**Trypanosoma cruzi Nuclear migration protein nudC (Tc00.1047053508857.50)**

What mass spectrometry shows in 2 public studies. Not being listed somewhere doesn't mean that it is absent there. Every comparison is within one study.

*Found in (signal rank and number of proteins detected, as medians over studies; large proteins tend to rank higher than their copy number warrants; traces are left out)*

amastigotes: #120 of 4700 (1 study)
epimastigotes: #240 of 7500 (1 study)
trypomastigotes: #250 of 3400 (1 study)
cultured cells: #700 of 1900 (1 study)
cultured cells: #980 of 1900 (1 study)